## Rattus norvegicus Eef1a1l1 (Eukaryotic translation elongation factor 1 alpha 1 like 1)

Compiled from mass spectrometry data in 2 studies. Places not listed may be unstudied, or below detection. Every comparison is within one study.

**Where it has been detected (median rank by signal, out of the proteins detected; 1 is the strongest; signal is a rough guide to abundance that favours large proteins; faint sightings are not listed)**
- INS-1E cells; no. 15 of 10000 (1 study)

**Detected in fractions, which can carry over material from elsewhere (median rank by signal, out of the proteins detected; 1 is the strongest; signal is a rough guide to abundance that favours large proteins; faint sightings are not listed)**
- INS-1E cells, membranes; no. 13 of 9300 (1 study)
- INS-1E cells, cytoplasm; no. 15 of 6800 (1 study)
- hippocampus, synaptosomes; no. 95 of 2100 (1 study)
- INS-1E cells, nucleus; no. 300 of 9300 (1 study)

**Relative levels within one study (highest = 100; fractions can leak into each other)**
- fractions of INS-1E cells: cytoplasm 100, whole 29, membranes 21, nucleus 4

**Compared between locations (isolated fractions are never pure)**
- Rattus norvegicus INS-1E cells | cytoplasm vs total lysate | 2.4-fold higher (n=3)
- Rattus norvegicus INS-1E cells | membrane fraction vs total lysate | 1.6-fold lower (n=3)
- Rattus norvegicus INS-1E cells | nucleus vs total lysate | 7.4-fold lower (n=3)